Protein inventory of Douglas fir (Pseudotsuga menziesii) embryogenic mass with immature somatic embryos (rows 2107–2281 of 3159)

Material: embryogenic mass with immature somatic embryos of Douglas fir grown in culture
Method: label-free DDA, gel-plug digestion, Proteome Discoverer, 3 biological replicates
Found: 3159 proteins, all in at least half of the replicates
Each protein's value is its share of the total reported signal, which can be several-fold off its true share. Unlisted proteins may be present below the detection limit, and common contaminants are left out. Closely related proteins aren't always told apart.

| rank | id | protein name | abundance (ppm) | seen in |
| --- | --- | --- | --- | --- |
| 2107 | PSME_00040080-RA | protein ELC-like | 50 | 3/3 |
| 2108 | PSME_00007157-RA | bark storage protein A-like isoform X1 | 50 | 3/3 |
| 2109 | PSME_00032843-RA | hexokinase-1-like | 50 | 3/3 |
| 2110 | PSME_00054486-RA | glutathione S-transferase U17 | 50 | 3/3 |
| 2111 | PSME_00003738-RA | ATP-dependent zinc metalloprotease FTSH 2 | 50 | 3/3 |
| 2112 | PSME_00040312-RA | 40S ribosomal protein S3-3-like | 50 | 3/3 |
| 2113 | PSME_00002710-RA | aldehyde dehydrogenase family 2 member C4 isoform X1 | 50 | 3/3 |
| 2114 | PSME_00007376-RA | alpha carbonic anhydrase 7-like | 50 | 3/3 |
| 2115 | PSME_00035642-RA | sucrose nonfermenting 4-like protein isoform X2 | 50 | 3/3 |
| 2116 | PSME_00018464-RA | malate dehydrogenase | 50 | 3/3 |
| 2117 | PSME_00047911-RA | calmodulin | 50 | 3/3 |
| 2118 | PSME_00002654-RA | probable inositol oxygenase | 50 | 3/3 |
| 2119 | PSME_00032877-RA | probable aldo-keto reductase 1 isoform X2 | 49 | 3/3 |
| 2120 | PSME_00037040-RA | protein MOTHER of FT and TF 1 | 49 | 3/3 |
| 2121 | PSME_00033888-RA | TIM-barrel signal transduction protein isoform 2 | 49 | 3/3 |
| 2122 | PSME_00006859-RA | ubiquitin carboxyl-terminal hydrolase 13 isoform X1 | 49 | 3/3 |
| 2123 | PSME_00005463-RA | extensin | 49 | 2/3 |
| 2124 | PSME_00024376-RA | mitogen-activated protein kinase kinase 6 | 49 | 3/3 |
| 2125 | PSME_00022248-RA | carotenoid 9,10(9',10')-cleavage dioxygenase | 49 | 3/3 |
| 2126 | PSME_00001274-RA | arginine/serine-rich-splicing factor RSP41-like isoform X1 | 49 | 3/3 |
| 2127 | PSME_00035587-RA | LOW QUALITY PROTEIN: nudix hydrolase 3 | 49 | 3/3 |
| 2128 | PSME_00024073-RA |  | 48 | 3/3 |
| 2129 | PSME_00024920-RA | IAA-amino acid hydrolase ILR1-like 6 | 48 | 3/3 |
| 2130 | PSME_00026241-RA | probable receptor protein kinase TMK1 | 48 | 3/3 |
| 2131 | PSME_00015997-RA | transportin-1-like isoform X2 | 48 | 3/3 |
| 2132 | PSME_00027608-RA | tubulin beta-1 chain isoform X2 | 48 | 3/3 |
| 2133 | PSME_00009614-RA | lysosomal beta glucosidase-like | 48 | 3/3 |
| 2134 | PSME_00030154-RA | (+)-neomenthol dehydrogenase-like isoform X1 | 48 | 3/3 |
| 2135 | PSME_00005592-RA | 26S proteasome non-ATPase regulatory subunit 6 | 48 | 3/3 |
| 2136 | PSME_00050308-RA | thioredoxin F-type, chloroplastic-like | 48 | 3/3 |
| 2137 | PSME_00021338-RA | uninformative | 48 | 3/3 |
| 2138 | PSME_00034041-RA | 5-methyltetrahydropteroyltriglutamate--homocysteine methyltransferase | 48 | 3/3 |
| 2139 | PSME_00024754-RA | probable beta-D-xylosidase 7 | 48 | 3/3 |
| 2140 | PSME_00003877-RA | sucrose synthase 2 | 48 | 3/3 |
| 2141 | PSME_00036875-RA | AP-1 complex subunit gamma-2 | 48 | 3/3 |
| 2142 | PSME_00027444-RA | monosaccharide-sensing protein 2 | 48 | 3/3 |
| 2143 | PSME_00003315-RA | proline-rich receptor-like protein kinase PERK1 | 48 | 3/3 |
| 2144 | PSME_00041704-RA | UDP-glycosyltransferase 74E1 | 48 | 2/3 |
| 2145 | PSME_00008156-RA | Long chain acyl-CoA synthetase 7 | 48 | 2/3 |
| 2146 | PSME_00028919-RA | probable signal peptidase complex subunit 2 | 48 | 3/3 |
| 2147 | PSME_00006470-RA | methylthioribose-1-phosphate isomerase | 48 | 3/3 |
| 2148 | PSME_00003888-RA | ER membrane protein complex subunit 1 | 48 | 3/3 |
| 2149 | PSME_00000982-RA | UPF0587 protein C1orf123 | 48 | 3/3 |
| 2150 | PSME_00014058-RA | probable beta-D-xylosidase 6 | 47 | 3/3 |
| 2151 | PSME_00022970-RA | superkiller viralicidic activity 2-like 2 | 47 | 3/3 |
| 2152 | PSME_00037453-RA |  | 47 | 3/3 |
| 2153 | PSME_00019243-RA | GMP synthase | 47 | 3/3 |
| 2154 | PSME_00043956-RA | Nucleic acid-binding, OB-fold-like protein | 47 | 3/3 |
| 2155 | PSME_00036143-RA | eukaryotic translation initiation factor 2 subunit 3-like | 47 | 3/3 |
| 2156 | PSME_00052049-RA | 6,7-dimethyl-8-ribityllumazine synthase, chloroplastic | 47 | 3/3 |
| 2157 | K1H5_HUMAN |  | 47 | 3/3 |
| 2158 | PSME_00008192-RA | polyadenylate-binding protein-interacting protein 4 isoform X1 | 47 | 3/3 |
| 2159 | PSME_00033802-RA | clavaminate synthase-like protein At3g21360 | 47 | 3/3 |
| 2160 | PSME_00030252-RA | probable enoyl-CoA hydratase, mitochondrial | 47 | 3/3 |
| 2161 | PSME_00042139-RA | Uncharacterized protein isoform 1 | 47 | 3/3 |
| 2162 | PSME_00006448-RA | suppressor of mec-8 and unc-52 protein homolog 1-like | 47 | 3/3 |
| 2163 | PSME_00015088-RA | poly(rC)-binding protein 1 isoform X1 | 47 | 3/3 |
| 2164 | PSME_00007299-RA | vacuolar protein sorting-associated protein 2 homolog 1 | 47 | 3/3 |
| 2165 | PSME_00028690-RA | probable serine/threonine-protein kinase At4g35230 | 47 | 3/3 |
| 2166 | PSME_00028689-RA | TIP41-like protein isoform X1 | 47 | 3/3 |
| 2167 | PSME_00036389-RA | RNA-binding protein FUS | 47 | 3/3 |
| 2168 | PSME_00026191-RA | uninformative | 47 | 3/3 |
| 2169 | PSME_00017062-RA |  | 46 | 3/3 |
| 2170 | PSME_00031972-RA | surfeit locus protein 1 | 46 | 3/3 |
| 2171 | PSME_00040089-RA | neutral alpha-glucosidase C-like | 46 | 3/3 |
| 2172 | PSME_00004871-RA | alpha-galactosidase 1-like isoform X1 | 46 | 2/3 |
| 2173 | PSME_00030932-RA | probable serine/threonine-protein kinase At5g41260 | 46 | 3/3 |
| 2174 | PSME_00040617-RA | protein fluG isoform X3 | 46 | 3/3 |
| 2175 | PSME_00009929-RA | protein pleiotropic regulatory locus 1 | 46 | 3/3 |
| 2176 | PSME_00028583-RA | 60S ribosomal protein L38 | 46 | 3/3 |
| 2177 | PSME_00000130-RA | indole-3-glycerol phosphate synthase, chloroplastic-like | 46 | 3/3 |
| 2178 | PSME_00029203-RA | ABC transporter I family member 20 isoform X1 | 46 | 3/3 |
| 2179 | PSME_00007962-RA | glycerate dehydrogenase isoform X2 | 46 | 2/3 |
| 2180 | PSME_00048240-RA | cytochrome P450 71A1-like | 46 | 3/3 |
| 2181 | PSME_00012704-RA | transmembrane emp24 domain-containing protein p24delta9 | 46 | 3/3 |
| 2182 | PSME_00056584-RA | ataxin-3 homolog isoform X2 | 46 | 3/3 |
| 2183 | PSME_00015567-RA | acid phosphatase survival protein SurE | 46 | 3/3 |
| 2184 | PSME_00008314-RA | probable pectinesterase/pectinesterase inhibitor 51 | 45 | 3/3 |
| 2185 | PSME_00024750-RA | quinolinate synthase, chloroplastic | 45 | 3/3 |
| 2186 | PSME_00028776-RA |  | 45 | 3/3 |
| 2187 | PSME_00000946-RA | 4-hydroxy-3-methylbut-2-en-1-yl diphosphate synthase, chloroplastic | 45 | 3/3 |
| 2188 | PSME_00040697-RA | LOW QUALITY PROTEIN: probable phosphomutase PMU1 | 45 | 3/3 |
| 2189 | PSME_00034936-RA | protein TRIGALACTOSYLDIACYLGLYCEROL 2, chloroplastic-like isoform X1 | 45 | 3/3 |
| 2190 | PSME_00026748-RA | Multimeric translocon complex in the outer envelope membrane 132 | 45 | 3/3 |
| 2191 | PSME_00051263-RA | homogentisate 1,2-dioxygenase | 45 | 3/3 |
| 2192 | PSME_00007237-RA | embryonic protein DC-8 | 45 | 3/3 |
| 2193 | PSME_00037658-RA | 50S ribosomal protein HLP, mitochondrial | 45 | 3/3 |
| 2194 | PSME_00001948-RA | 26S protease regulatory subunit 7 | 45 | 3/3 |
| 2195 | PSME_00031473-RA | clathrin interactor EPSIN 2 isoform X3 | 45 | 3/3 |
| 2196 | PSME_00002662-RA | 60S ribosomal export protein NMD3 | 44 | 3/3 |
| 2197 | PSME_00010871-RA | 2,3-bisphosphoglycerate-independent phosphoglycerate mutase, putative | 44 | 3/3 |
| 2198 | PSME_00016393-RA | ribosome maturation protein SBDS | 44 | 3/3 |
| 2199 | PSME_00021195-RA | E3 ubiquitin-protein ligase UPL4 | 44 | 3/3 |
| 2200 | PSME_00031098-RA | cell division cycle protein 48 homolog | 44 | 3/3 |
| 2201 | PSME_00000494-RA | probable aminotransferase TAT2 isoform X2 | 44 | 3/3 |
| 2202 | PSME_00008088-RA | LOW QUALITY PROTEIN: probable alanine--tRNA ligase, chloroplastic | 44 | 3/3 |
| 2203 | PSME_00011217-RA | exosome complex component RRP43-like | 44 | 3/3 |
| 2204 | PSME_00044461-RA | not_annotated | 44 | 2/3 |
| 2205 | PSME_00003745-RA | L-gulonolactone oxidase | 44 | 3/3 |
| 2206 | PSME_00026655-RA | ERAD-associated E3 ubiquitin-protein ligase component HRD3A | 44 | 3/3 |
| 2207 | PSME_00005312-RA | proteinaceous RNase P 1, chloroplastic/mitochondrial-like | 44 | 3/3 |
| 2208 | PSME_00017219-RA | uncharacterized GPI-anchored protein At1g61900-like | 44 | 3/3 |
| 2209 | PSME_00000880-RA | Succinate dehydrogenase 5 | 44 | 3/3 |
| 2210 | PSME_00035785-RA | PHD finger protein ALFIN-LIKE 4 | 43 | 3/3 |
| 2211 | PSME_00032391-RA | exocyst complex component SEC10 | 43 | 3/3 |
| 2212 | PSME_00015051-RA | uncharacterized membrane protein At1g16860-like | 43 | 3/3 |
| 2213 | PSME_00000529-RA | putative transcription elongation factor SPT5 homolog 1 | 43 | 3/3 |
| 2214 | PSME_00029162-RA | 12-oxophytodienoate reductase 2-like isoform X1 | 43 | 3/3 |
| 2215 | PSME_00010658-RA | importin subunit beta-1 | 43 | 3/3 |
| 2216 | PSME_00038097-RA | actin-101-like isoform X1 | 43 | 3/3 |
| 2217 | PSME_00049017-RA | mannose-1-phosphate guanylyltransferase 1 | 43 | 3/3 |
| 2218 | PSME_00045024-RA | probable aldo-keto reductase 4 | 43 | 3/3 |
| 2219 | PSME_00023166-RA | branchpoint-bridging protein-like | 43 | 3/3 |
| 2220 | PSME_00001084-RA | probable serine/threonine-protein kinase At4g35230 | 43 | 3/3 |
| 2221 | PSME_00004917-RA | probable acyl-activating enzyme 18, peroxisomal isoform X1 | 43 | 3/3 |
| 2222 | PSME_00032339-RA | LOW QUALITY PROTEIN: lysine-specific histone demethylase 1 homolog 3 | 43 | 3/3 |
| 2223 | PSME_00013340-RA | serine/threonine-protein kinase HT1 | 43 | 3/3 |
| 2224 | PSME_00045694-RA | caffeoylshikimate esterase | 43 | 3/3 |
| 2225 | PSME_00035104-RA | ferritin-3, chloroplastic | 43 | 3/3 |
| 2226 | PSME_00017103-RA |  | 43 | 3/3 |
| 2227 | PSME_00032225-RA | 12-oxophytodienoate reductase 2-like isoform X2 | 42 | 3/3 |
| 2228 | PSME_00041041-RA | clavaminate synthase-like protein At3g21360 | 42 | 3/3 |
| 2229 | PSME_00037475-RA | ABC transporter B family member 15-like | 42 | 3/3 |
| 2230 | PSME_00002755-RA | ras-related protein RABA5a-like | 42 | 3/3 |
| 2231 | PSME_00006949-RA | translational activator GCN1-like isoform X1 | 42 | 3/3 |
| 2232 | PSME_00017250-RA | ribonucleoside-diphosphate reductase large subunit | 42 | 3/3 |
| 2233 | PSME_00018453-RA | flowering time control protein FCA-like isoform X5 | 42 | 2/3 |
| 2234 | PSME_00000769-RA | protein HOTHEAD-like isoform X1 | 42 | 2/3 |
| 2235 | PSME_00051893-RA | L-lactate dehydrogenase A-like | 42 | 3/3 |
| 2236 | PSME_00025038-RA | abietadienol/abietadienal oxidase-like | 42 | 3/3 |
| 2237 | PSME_00014297-RA | topless-related protein 1 isoform X1 | 42 | 3/3 |
| 2238 | PSME_00011482-RA | alpha-amylase-like | 41 | 3/3 |
| 2239 | PSME_00027753-RA | dihydroorotase, mitochondrial-like isoform X1 | 41 | 3/3 |
| 2240 | PSME_00022125-RA | 12-oxophytodienoate reductase 2-like isoform X1 | 41 | 3/3 |
| 2241 | PSME_00002733-RA | linoleate 9S-lipoxygenase 6-like | 41 | 3/3 |
| 2242 | PSME_00055509-RA | blue copper protein-like | 41 | 2/3 |
| 2243 | PSME_00000034-RA | Plasma membrane | 41 | 3/3 |
| 2244 | PSME_00008044-RA | ubiquitin carboxyl-terminal hydrolase 12 isoform X2 | 41 | 3/3 |
| 2245 | PSME_00026704-RA | protein YLS2-like | 41 | 2/3 |
| 2246 | PSME_00014522-RA | glutathione S-transferase U17-like isoform X2 | 41 | 3/3 |
| 2247 | PSME_00009192-RA | Coatomer subunit beta-1 | 41 | 3/3 |
| 2248 | PSME_00011762-RA | cation diffusion facilitator family transporter | 41 | 3/3 |
| 2249 | PSME_00007528-RA | universal stress protein A-like protein | 41 | 3/3 |
| 2250 | PSME_00001062-RA | aspartate carbamoyltransferase, chloroplastic | 41 | 3/3 |
| 2251 | PSME_00005764-RA | alpha,alpha-trehalose-phosphate synthase | 41 | 3/3 |
| 2252 | PSME_00038464-RA | ER membrane protein complex subunit 8/9 homolog | 40 | 3/3 |
| 2253 | PSME_00027808-RA | 3-dehydroquinate synthase, chloroplastic-like | 40 | 3/3 |
| 2254 | PSME_00010825-RA | methylcrotonoyl-CoA carboxylase beta chain, mitochondrial | 40 | 3/3 |
| 2255 | PSME_00031238-RA | alkaline/neutral invertase CINV2 | 40 | 3/3 |
| 2256 | PSME_00035741-RA | Calmodulin-binding protein isoform 1 | 40 | 3/3 |
| 2257 | PSME_00015950-RA | serine/threonine-protein kinase 16 | 40 | 3/3 |
| 2258 | PSME_00046317-RA | Uncharacterized protein isoform 1 | 40 | 3/3 |
| 2259 | PSME_00056585-RA | probable indole-3-acetic acid-amido synthetase GH3.5 | 40 | 3/3 |
| 2260 | PSME_00049299-RA | probable peroxidase 61 | 40 | 3/3 |
| 2261 | PSME_00023257-RA | vacuolar protein sorting-associated protein 4-like | 40 | 3/3 |
| 2262 | PSME_00041933-RA | probable bifunctional riboflavin biosynthesis protein RIBA 1, chloroplastic | 40 | 3/3 |
| 2263 | PSME_00035372-RA | ATP sulfurylase 2 | 40 | 3/3 |
| 2264 | PSME_00041977-RA | homocysteine S-methyltransferase 2 | 40 | 3/3 |
| 2265 | PSME_00049441-RA | indole-3-acetic acid-amido synthetase GH3.6 | 40 | 3/3 |
| 2266 | PSME_00013478-RA | SEC12-like protein 2 | 40 | 3/3 |
| 2267 | PSME_00027527-RA | protein NETWORKED 1A | 40 | 3/3 |
| 2268 | PSME_00032288-RA | mitochondrial import inner membrane translocase subunit TIM44-2 | 40 | 3/3 |
| 2269 | PSME_00009281-RA | protein translocase subunit SecA, chloroplastic | 40 | 3/3 |
| 2270 | PSME_00010799-RA | phosducin-like protein 3 isoform X1 | 40 | 3/3 |
| 2271 | PSME_00017983-RA | probable xyloglucan endotransglucosylase/hydrolase protein 23 | 39 | 3/3 |
| 2272 | PSME_00001565-RA | probable phospholipid hydroperoxide glutathione peroxidase | 39 | 3/3 |
| 2273 | PSME_00045104-RA | synaptotagmin-2 | 39 | 3/3 |
| 2274 | PSME_00002680-RA | hydroquinone glucosyltransferase-like | 39 | 3/3 |
| 2275 | PSME_00024192-RA | nucleolin 1 | 39 | 3/3 |
| 2276 | PSME_00006706-RA | acyl-coenzyme A oxidase 4, peroxisomal | 39 | 3/3 |
| 2277 | PSME_00050167-RA | cytochrome B5 isoform D | 39 | 3/3 |
| 2278 | PSME_00029766-RA | GHMP kinase-related family protein | 39 | 3/3 |
| 2279 | PSME_00039652-RA | LOW QUALITY PROTEIN: transcription initiation factor IIF subunit alpha-like | 39 | 3/3 |
| 2280 | PSME_00047697-RA | ubiquitin-conjugating enzyme E2 27 isoform X1 | 39 | 3/3 |
| 2281 | PSME_00030437-RA | reticuline oxidase | 39 | 2/3 |